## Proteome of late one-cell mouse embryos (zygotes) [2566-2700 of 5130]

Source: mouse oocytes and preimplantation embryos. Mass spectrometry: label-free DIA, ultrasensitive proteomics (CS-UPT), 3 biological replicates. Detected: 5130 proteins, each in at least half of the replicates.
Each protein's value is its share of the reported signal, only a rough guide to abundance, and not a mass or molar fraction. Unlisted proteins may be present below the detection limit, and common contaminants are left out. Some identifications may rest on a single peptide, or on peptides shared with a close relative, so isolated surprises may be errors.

{"rank": 2566, "gene name": "Crabp2", "accession": "P22935", "protein name": "Cellular retinoic acid-binding protein 2", "share (ppm)": 43, "seen in": "3/3"}
{"rank": 2567, "gene name": "Dclk1", "accession": "Q9JLM8", "protein name": "Serine/threonine-protein kinase DCLK1", "share (ppm)": 43, "seen in": "3/3"}
{"rank": 2568, "gene name": "Higd1a", "accession": "Q9JLR9", "protein name": "HIG1 domain family member 1A, mitochondrial", "share (ppm)": 43, "seen in": "3/3"}
{"rank": 2569, "gene name": "Cab39l", "accession": "Q9DB16", "protein name": "Calcium-binding protein 39-like", "share (ppm)": 43, "seen in": "3/3"}
{"rank": 2570, "gene name": "Itgb5", "accession": "O70309", "protein name": "Integrin beta-5", "share (ppm)": 43, "seen in": "3/3"}
{"rank": 2571, "gene name": "Rab32", "accession": "Q9CZE3", "protein name": "Ras-related protein Rab-32", "share (ppm)": 43, "seen in": "3/3"}
{"rank": 2572, "gene name": "Nop2", "accession": "Q922K7", "protein name": "28S rRNA (cytosine-C(5))-methyltransferase", "share (ppm)": 43, "seen in": "3/3"}
{"rank": 2573, "gene name": "Txlng", "accession": "Q8BHN1", "protein name": "Gamma-taxilin", "share (ppm)": 43, "seen in": "3/3"}
{"rank": 2574, "gene name": "Ergic2", "accession": "Q9CR89", "protein name": "Endoplasmic reticulum-Golgi intermediate compartment protein 2", "share (ppm)": 42, "seen in": "3/3"}
{"rank": 2575, "gene name": "Ccdc12", "accession": "Q8R344", "protein name": "Coiled-coil domain-containing protein 12", "share (ppm)": 42, "seen in": "3/3"}
{"rank": 2576, "gene name": "Snx8", "accession": "Q8CFD4", "protein name": "Sorting nexin-8", "share (ppm)": 42, "seen in": "3/3"}
{"rank": 2577, "gene name": "U2surp", "accession": "Q6NV83", "protein name": "U2 snRNP-associated SURP motif-containing protein", "share (ppm)": 42, "seen in": "3/3"}
{"rank": 2578, "gene name": "Crtap", "accession": "Q9CYD3", "protein name": "Cartilage-associated protein", "share (ppm)": 42, "seen in": "3/3"}
{"rank": 2579, "gene name": "Cdc37l1", "accession": "Q9CZP7", "protein name": "Hsp90 co-chaperone Cdc37-like 1", "share (ppm)": 42, "seen in": "3/3"}
{"rank": 2580, "gene name": "Rgs10", "accession": "Q9CQE5", "protein name": "Regulator of G-protein signaling 10", "share (ppm)": 42, "seen in": "3/3"}
{"rank": 2581, "gene name": "Pqbp1", "accession": "Q91VJ5", "protein name": "Polyglutamine-binding protein 1", "share (ppm)": 42, "seen in": "3/3"}
{"rank": 2582, "gene name": "Sap18", "accession": "O55128", "protein name": "Histone deacetylase complex subunit SAP18", "share (ppm)": 42, "seen in": "3/3"}
{"rank": 2583, "gene name": "Lnpk", "accession": "Q7TQ95", "protein name": "Endoplasmic reticulum junction formation protein lunapark", "share (ppm)": 42, "seen in": "3/3"}
{"rank": 2584, "gene name": "Tma7", "accession": "Q8K003", "protein name": "Translation machinery-associated protein 7", "share (ppm)": 42, "seen in": "3/3"}
{"rank": 2585, "gene name": "Hdac1", "accession": "O09106", "protein name": "Histone deacetylase 1", "share (ppm)": 42, "seen in": "3/3"}
{"rank": 2586, "gene name": "Ubash3b", "accession": "Q8BGG7", "protein name": "Ubiquitin-associated and SH3 domain-containing protein B", "share (ppm)": 42, "seen in": "3/3"}
{"rank": 2587, "gene name": "Armc8", "accession": "Q9DBR3", "protein name": "Armadillo repeat-containing protein 8", "share (ppm)": 42, "seen in": "3/3"}
{"rank": 2588, "gene name": "Slc27a4", "accession": "Q91VE0", "protein name": "Long-chain fatty acid transport protein 4", "share (ppm)": 42, "seen in": "3/3"}
{"rank": 2589, "gene name": "L2hgdh", "accession": "Q91YP0", "protein name": "L-2-hydroxyglutarate dehydrogenase, mitochondrial", "share (ppm)": 42, "seen in": "3/3"}
{"rank": 2590, "gene name": "Med15", "accession": "Q924H2", "protein name": "Mediator of RNA polymerase II transcription subunit 15", "share (ppm)": 42, "seen in": "3/3"}
{"rank": 2591, "gene name": "Ccna2", "accession": "P51943", "protein name": "Cyclin-A2", "share (ppm)": 42, "seen in": "3/3"}
{"rank": 2592, "gene name": "Ubxn6", "accession": "Q99PL6", "protein name": "UBX domain-containing protein 6", "share (ppm)": 42, "seen in": "3/3"}
{"rank": 2593, "gene name": "Stk25", "accession": "Q9Z2W1", "protein name": "Serine/threonine-protein kinase 25", "share (ppm)": 42, "seen in": "3/3"}
{"rank": 2594, "gene name": "Ca14", "accession": "Q9WVT6", "protein name": "Carbonic anhydrase 14", "share (ppm)": 42, "seen in": "3/3"}
{"rank": 2595, "gene name": "Pex3", "accession": "Q9QXY9", "protein name": "Peroxisomal biogenesis factor 3", "share (ppm)": 42, "seen in": "3/3"}
{"rank": 2596, "gene name": "Olah", "accession": "Q8R197", "protein name": "S-acyl fatty acid synthase thioesterase, medium chain", "share (ppm)": 42, "seen in": "3/3"}
{"rank": 2597, "gene name": "Cyrib", "accession": "Q921M7", "protein name": "CYFIP-related Rac1 interactor B", "share (ppm)": 42, "seen in": "3/3"}
{"rank": 2598, "gene name": "Mepce", "accession": "Q8K3A9", "protein name": "7SK snRNA methylphosphate capping enzyme", "share (ppm)": 42, "seen in": "3/3"}
{"rank": 2599, "gene name": "Hells", "accession": "Q60848", "protein name": "Lymphocyte-specific helicase", "share (ppm)": 42, "seen in": "3/3"}
{"rank": 2600, "gene name": "Sco2", "accession": "Q8VCL2", "protein name": "Protein SCO2 homolog, mitochondrial", "share (ppm)": 42, "seen in": "3/3"}
{"rank": 2601, "gene name": "Nfrkb", "accession": "Q6PIJ4", "protein name": "Nuclear factor related to kappa-B-binding protein", "share (ppm)": 42, "seen in": "3/3"}
{"rank": 2602, "gene name": "Itpk1", "accession": "Q8BYN3", "protein name": "Inositol-tetrakisphosphate 1-kinase", "share (ppm)": 42, "seen in": "3/3"}
{"rank": 2603, "gene name": "Slc9a8", "accession": "Q8R4D1", "protein name": "Sodium/hydrogen exchanger 8", "share (ppm)": 42, "seen in": "3/3"}
{"rank": 2604, "gene name": "Slc35a2", "accession": "Q9R0M8", "protein name": "UDP-galactose translocator", "share (ppm)": 42, "seen in": "3/3"}
{"rank": 2605, "gene name": "Supv3l1", "accession": "Q80YD1", "protein name": "ATP-dependent RNA helicase SUPV3L1, mitochondrial", "share (ppm)": 42, "seen in": "3/3"}
{"rank": 2606, "gene name": "Tmed4", "accession": "Q8R1V4", "protein name": "Transmembrane emp24 domain-containing protein 4", "share (ppm)": 42, "seen in": "3/3"}
{"rank": 2607, "gene name": "Ranbp3", "accession": "Q9CT10", "protein name": "Ran-binding protein 3", "share (ppm)": 42, "seen in": "3/3"}
{"rank": 2608, "gene name": "Pcyt1a", "accession": "P49586", "protein name": "Choline-phosphate cytidylyltransferase A", "share (ppm)": 42, "seen in": "3/3"}
{"rank": 2609, "gene name": "Ttc38", "accession": "A3KMP2", "protein name": "Tetratricopeptide repeat protein 38", "share (ppm)": 42, "seen in": "3/3"}
{"rank": 2610, "gene name": "Rdh12", "accession": "Q8BYK4", "protein name": "Retinol dehydrogenase 12", "share (ppm)": 42, "seen in": "3/3"}
{"rank": 2611, "gene name": "Ndufb2", "accession": "Q9CPU2", "protein name": "NADH dehydrogenase [ubiquinone] 1 beta subcomplex subunit 2, mitochondrial", "share (ppm)": 42, "seen in": "3/3"}
{"rank": 2612, "gene name": "Oxr1", "accession": "Q4KMM3", "protein name": "Oxidation resistance protein 1", "share (ppm)": 42, "seen in": "3/3"}
{"rank": 2613, "gene name": "Top2a", "accession": "Q01320", "protein name": "DNA topoisomerase 2-alpha", "share (ppm)": 42, "seen in": "3/3"}
{"rank": 2614, "gene name": "Chkb", "accession": "O55229", "protein name": "Choline/ethanolamine kinase", "share (ppm)": 42, "seen in": "3/3"}
{"rank": 2615, "gene name": "Dock9", "accession": "Q8BIK4", "protein name": "Dedicator of cytokinesis protein 9", "share (ppm)": 42, "seen in": "3/3"}
{"rank": 2616, "gene name": "Bcap29", "accession": "Q61334", "protein name": "B-cell receptor-associated protein 29", "share (ppm)": 42, "seen in": "3/3"}
{"rank": 2617, "gene name": "Mkrn2", "accession": "Q9ERV1", "protein name": "E3 ubiquitin-protein ligase makorin-2", "share (ppm)": 42, "seen in": "3/3"}
{"rank": 2618, "gene name": "Haus8", "accession": "Q99L00", "protein name": "HAUS augmin-like complex subunit 8", "share (ppm)": 42, "seen in": "3/3"}
{"rank": 2619, "gene name": "Myo5a", "accession": "Q99104", "protein name": "Unconventional myosin-Va", "share (ppm)": 42, "seen in": "3/3"}
{"rank": 2620, "gene name": "Cdk5rap3", "accession": "Q99LM2", "protein name": "CDK5 regulatory subunit-associated protein 3", "share (ppm)": 42, "seen in": "3/3"}
{"rank": 2621, "gene name": "Jade2", "accession": "Q6ZQF7", "protein name": "E3 ubiquitin-protein ligase Jade-2", "share (ppm)": 42, "seen in": "3/3"}
{"rank": 2622, "gene name": "Mink1", "accession": "Q9JM52", "protein name": "Misshapen-like kinase 1", "share (ppm)": 42, "seen in": "3/3"}
{"rank": 2623, "gene name": "Usp48", "accession": "Q3V0C5", "protein name": "Ubiquitin carboxyl-terminal hydrolase 48", "share (ppm)": 41, "seen in": "3/3"}
{"rank": 2624, "gene name": "Tk2", "accession": "Q9R088", "protein name": "Thymidine kinase 2, mitochondrial", "share (ppm)": 41, "seen in": "3/3"}
{"rank": 2625, "gene name": "Tada3", "accession": "Q8R0L9", "protein name": "Transcriptional adapter 3", "share (ppm)": 41, "seen in": "3/3"}
{"rank": 2626, "gene name": "Slc25a46", "accession": "Q9CQS4", "protein name": "Mitochondrial outer membrane protein SLC25A46", "share (ppm)": 41, "seen in": "3/3"}
{"rank": 2627, "gene name": "Cdc40", "accession": "Q9DC48", "protein name": "Pre-mRNA-processing factor 17", "share (ppm)": 41, "seen in": "3/3"}
{"rank": 2628, "gene name": "Lamtor2", "accession": "Q9JHS3", "protein name": "Ragulator complex protein LAMTOR2", "share (ppm)": 41, "seen in": "3/3"}
{"rank": 2629, "gene name": "Impa2", "accession": "Q91UZ5", "protein name": "Inositol monophosphatase 2", "share (ppm)": 41, "seen in": "3/3"}
{"rank": 2630, "gene name": "Fig4", "accession": "Q91WF7", "protein name": "Polyphosphoinositide phosphatase", "share (ppm)": 41, "seen in": "3/3"}
{"rank": 2631, "gene name": "Usp4", "accession": "P35123", "protein name": "Ubiquitin carboxyl-terminal hydrolase 4", "share (ppm)": 41, "seen in": "3/3"}
{"rank": 2632, "gene name": "Pnn", "accession": "O35691", "protein name": "Pinin", "share (ppm)": 41, "seen in": "3/3"}
{"rank": 2633, "gene name": "Dynlrb1", "accession": "P62627", "protein name": "Dynein light chain roadblock-type 1", "share (ppm)": 41, "seen in": "3/3"}
{"rank": 2634, "gene name": "Gtf2b", "accession": "P62915", "protein name": "Transcription initiation factor IIB", "share (ppm)": 41, "seen in": "3/3"}
{"rank": 2635, "gene name": "Impa1", "accession": "O55023", "protein name": "Inositol monophosphatase 1", "share (ppm)": 41, "seen in": "3/3"}
{"rank": 2636, "gene name": "Flnc", "accession": "Q8VHX6", "protein name": "Filamin-C", "share (ppm)": 41, "seen in": "3/3"}
{"rank": 2637, "gene name": "Emc2", "accession": "Q9CRD2", "protein name": "ER membrane protein complex subunit 2", "share (ppm)": 41, "seen in": "3/3"}
{"rank": 2638, "gene name": "Mcat", "accession": "Q8R3F5", "protein name": "Malonyl-CoA-acyl carrier protein transacylase, mitochondrial", "share (ppm)": 41, "seen in": "3/3"}
{"rank": 2639, "gene name": "Cmc1", "accession": "Q9CPZ8", "protein name": "COX assembly mitochondrial protein homolog", "share (ppm)": 41, "seen in": "3/3"}
{"rank": 2640, "gene name": "Mphosph8", "accession": "Q3TYA6", "protein name": "M-phase phosphoprotein 8", "share (ppm)": 41, "seen in": "3/3"}
{"rank": 2641, "gene name": "Hadh", "accession": "Q61425", "protein name": "Hydroxyacyl-coenzyme A dehydrogenase, mitochondrial", "share (ppm)": 41, "seen in": "3/3"}
{"rank": 2642, "gene name": "Ubr7", "accession": "Q8BU04", "protein name": "Putative E3 ubiquitin-protein ligase UBR7", "share (ppm)": 41, "seen in": "3/3"}
{"rank": 2643, "gene name": "Triqk", "accession": "B2B9E1", "protein name": "Triple QxxK/R motif-containing protein", "share (ppm)": 41, "seen in": "3/3"}
{"rank": 2644, "gene name": "Capns1", "accession": "O88456", "protein name": "Calpain small subunit 1", "share (ppm)": 41, "seen in": "3/3"}
{"rank": 2645, "gene name": "Carm1", "accession": "Q9WVG6", "protein name": "Histone-arginine methyltransferase CARM1", "share (ppm)": 41, "seen in": "3/3"}
{"rank": 2646, "gene name": "Retreg2", "accession": "Q6NS82", "protein name": "Reticulophagy regulator 2", "share (ppm)": 41, "seen in": "3/3"}
{"rank": 2647, "gene name": "Lemd2", "accession": "Q6DVA0", "protein name": "LEM domain-containing protein 2", "share (ppm)": 41, "seen in": "3/3"}
{"rank": 2648, "gene name": "Cdk2", "accession": "P97377", "protein name": "Cyclin-dependent kinase 2", "share (ppm)": 41, "seen in": "3/3"}
{"rank": 2649, "gene name": "Pfdn6", "accession": "Q03958", "protein name": "Prefoldin subunit 6", "share (ppm)": 41, "seen in": "3/3"}
{"rank": 2650, "gene name": "Kyat3", "accession": "Q71RI9", "protein name": "Kynurenine--oxoglutarate transaminase 3", "share (ppm)": 41, "seen in": "3/3"}
{"rank": 2651, "gene name": "Tom1l2", "accession": "Q5SRX1", "protein name": "TOM1-like protein 2", "share (ppm)": 41, "seen in": "3/3"}
{"rank": 2652, "gene name": "Exd1", "accession": "Q8CDF7", "protein name": "piRNA biogenesis protein EXD1", "share (ppm)": 41, "seen in": "3/3"}
{"rank": 2653, "gene name": "Tcof1", "accession": "O08784", "protein name": "Treacle protein", "share (ppm)": 41, "seen in": "3/3"}
{"rank": 2654, "gene name": "Gnai2", "accession": "P08752", "protein name": "Guanine nucleotide-binding protein G(i) subunit alpha-2", "share (ppm)": 41, "seen in": "3/3"}
{"rank": 2655, "gene name": "Pold2", "accession": "O35654", "protein name": "DNA polymerase delta subunit 2", "share (ppm)": 41, "seen in": "3/3"}
{"rank": 2656, "gene name": "Spryd7", "accession": "Q3TFQ1", "protein name": "SPRY domain-containing protein 7", "share (ppm)": 41, "seen in": "3/3"}
{"rank": 2657, "gene name": "Mbtd1", "accession": "Q6P5G3", "protein name": "MBT domain-containing protein 1", "share (ppm)": 40, "seen in": "3/3"}
{"rank": 2658, "gene name": "Abcb8", "accession": "Q9CXJ4", "protein name": "Mitochondrial potassium channel ATP-binding subunit", "share (ppm)": 40, "seen in": "3/3"}
{"rank": 2659, "gene name": "Wars2", "accession": "Q9CYK1", "protein name": "Tryptophan--tRNA ligase, mitochondrial", "share (ppm)": 40, "seen in": "3/3"}
{"rank": 2660, "gene name": "Maip1", "accession": "Q8BHE8", "protein name": "m-AAA protease-interacting protein 1, mitochondrial", "share (ppm)": 40, "seen in": "3/3"}
{"rank": 2661, "gene name": "Dclre1a", "accession": "Q9JIC3", "protein name": "DNA cross-link repair 1A protein", "share (ppm)": 40, "seen in": "3/3"}
{"rank": 2662, "gene name": "Znf768", "accession": "Q8R0T2", "protein name": "Zinc finger protein 768", "share (ppm)": 40, "seen in": "2/3"}
{"rank": 2663, "gene name": "Slc25a22", "accession": "Q9D6M3", "protein name": "Mitochondrial glutamate carrier 1", "share (ppm)": 40, "seen in": "3/3"}
{"rank": 2664, "gene name": "Coq6", "accession": "Q8R1S0", "protein name": "Ubiquinone biosynthesis monooxygenase COQ6, mitochondrial", "share (ppm)": 40, "seen in": "3/3"}
{"rank": 2665, "gene name": "Pepd", "accession": "Q11136", "protein name": "Xaa-Pro dipeptidase", "share (ppm)": 40, "seen in": "3/3"}
{"rank": 2666, "gene name": "Ppwd1", "accession": "Q8CEC6", "protein name": "Peptidylprolyl isomerase domain and WD repeat-containing protein 1", "share (ppm)": 40, "seen in": "3/3"}
{"rank": 2667, "gene name": "Smarcd2", "accession": "Q99JR8", "protein name": "SWI/SNF-related matrix-associated actin-dependent regulator of chromatin subfamily D member 2", "share (ppm)": 40, "seen in": "3/3"}
{"rank": 2668, "gene name": "Fam221a", "accession": "Q8C790", "protein name": "Protein FAM221A", "share (ppm)": 40, "seen in": "3/3"}
{"rank": 2669, "gene name": "Exosc4", "accession": "Q921I9", "protein name": "Exosome complex component RRP41", "share (ppm)": 40, "seen in": "3/3"}
{"rank": 2670, "gene name": "Fbxo42", "accession": "Q6PDJ6", "protein name": "F-box only protein 42", "share (ppm)": 40, "seen in": "3/3"}
{"rank": 2671, "gene name": "Ndufb5", "accession": "Q9CQH3", "protein name": "NADH dehydrogenase [ubiquinone] 1 beta subcomplex subunit 5, mitochondrial", "share (ppm)": 40, "seen in": "3/3"}
{"rank": 2672, "gene name": "Ckm", "accession": "P07310", "protein name": "Creatine kinase M-type", "share (ppm)": 40, "seen in": "3/3"}
{"rank": 2673, "gene name": "Echdc1", "accession": "Q9D9V3", "protein name": "Ethylmalonyl-CoA decarboxylase", "share (ppm)": 40, "seen in": "3/3"}
{"rank": 2674, "gene name": "Epb41l3", "accession": "Q9WV92", "protein name": "Band 4.1-like protein 3", "share (ppm)": 40, "seen in": "3/3"}
{"rank": 2675, "gene name": "Thumpd3", "accession": "P97770", "protein name": "tRNA (guanine(6)-N(2))-methyltransferase THUMP3", "share (ppm)": 40, "seen in": "3/3"}
{"rank": 2676, "gene name": "Tsfm", "accession": "Q9CZR8", "protein name": "Elongation factor Ts, mitochondrial", "share (ppm)": 40, "seen in": "3/3"}
{"rank": 2677, "gene name": "Top1", "accession": "Q04750", "protein name": "DNA topoisomerase 1", "share (ppm)": 40, "seen in": "3/3"}
{"rank": 2678, "gene name": "Phlpp2", "accession": "Q8BXA7", "protein name": "PH domain leucine-rich repeat-containing protein phosphatase 2", "share (ppm)": 40, "seen in": "3/3"}
{"rank": 2679, "gene name": "Ube2j1", "accession": "Q9JJZ4", "protein name": "Ubiquitin-conjugating enzyme E2 J1", "share (ppm)": 40, "seen in": "3/3"}
{"rank": 2680, "gene name": "Ppil1", "accession": "Q9D0W5", "protein name": "Peptidyl-prolyl cis-trans isomerase-like 1", "share (ppm)": 40, "seen in": "3/3"}
{"rank": 2681, "gene name": "Ttc27", "accession": "Q8CD92", "protein name": "Tetratricopeptide repeat protein 27", "share (ppm)": 40, "seen in": "3/3"}
{"rank": 2682, "gene name": "Fars2", "accession": "Q99M01", "protein name": "Phenylalanine--tRNA ligase, mitochondrial", "share (ppm)": 40, "seen in": "3/3"}
{"rank": 2683, "gene name": "Pcid2", "accession": "Q8BFV2", "protein name": "PCI domain-containing protein 2", "share (ppm)": 40, "seen in": "3/3"}
{"rank": 2684, "gene name": "Selenoo", "accession": "Q9DBC0", "protein name": "Protein adenylyltransferase SelO, mitochondrial", "share (ppm)": 40, "seen in": "3/3"}
{"rank": 2685, "gene name": "Sf3b6", "accession": "P59708", "protein name": "Splicing factor 3B subunit 6", "share (ppm)": 40, "seen in": "3/3"}
{"rank": 2686, "gene name": "Hsdl1", "accession": "Q8BTX9", "protein name": "Inactive hydroxysteroid dehydrogenase-like protein 1", "share (ppm)": 40, "seen in": "3/3"}
{"rank": 2687, "gene name": "Odr4", "accession": "Q4PJX1", "protein name": "Protein odr-4 homolog", "share (ppm)": 40, "seen in": "3/3"}
{"rank": 2688, "gene name": "Polr2c", "accession": "P97760", "protein name": "DNA-directed RNA polymerase II subunit RPB3", "share (ppm)": 40, "seen in": "3/3"}
{"rank": 2689, "gene name": "Dcaf1", "accession": "Q80TR8", "protein name": "DDB1- and CUL4-associated factor 1", "share (ppm)": 40, "seen in": "3/3"}
{"rank": 2690, "gene name": "Cep57l1", "accession": "Q8VDS7", "protein name": "Centrosomal protein CEP57L1", "share (ppm)": 40, "seen in": "3/3"}
{"rank": 2691, "gene name": "Tent4a", "accession": "Q6PB75", "protein name": "Terminal nucleotidyltransferase 4A", "share (ppm)": 40, "seen in": "3/3"}
{"rank": 2692, "gene name": "Strn4", "accession": "P58404", "protein name": "Striatin-4", "share (ppm)": 40, "seen in": "3/3"}
{"rank": 2693, "gene name": "Bst2", "accession": "Q8R2Q8", "protein name": "Bone marrow stromal antigen 2", "share (ppm)": 40, "seen in": "3/3"}
{"rank": 2694, "gene name": "Sptan1", "accession": "P16546", "protein name": "Spectrin alpha chain, non-erythrocytic 1", "share (ppm)": 40, "seen in": "3/3"}
{"rank": 2695, "gene name": "Bola1", "accession": "Q9D8S9", "protein name": "BolA-like protein 1", "share (ppm)": 40, "seen in": "3/3"}
{"rank": 2696, "gene name": "Get4", "accession": "Q9D1H7", "protein name": "Golgi to ER traffic protein 4 homolog", "share (ppm)": 40, "seen in": "3/3"}
{"rank": 2697, "gene name": "Mier3", "accession": "Q3UHF3", "protein name": "Mesoderm induction early response protein 3", "share (ppm)": 40, "seen in": "2/3"}
{"rank": 2698, "gene name": "Plekha3", "accession": "Q9ERS4", "protein name": "Pleckstrin homology domain-containing family A member 3", "share (ppm)": 39, "seen in": "3/3"}
{"rank": 2699, "gene name": "Dhx15", "accession": "O35286", "protein name": "ATP-dependent RNA helicase DHX15", "share (ppm)": 39, "seen in": "3/3"}
{"rank": 2700, "gene name": "Itch", "accession": "Q8C863", "protein name": "E3 ubiquitin-protein ligase Itchy", "share (ppm)": 39, "seen in": "3/3"}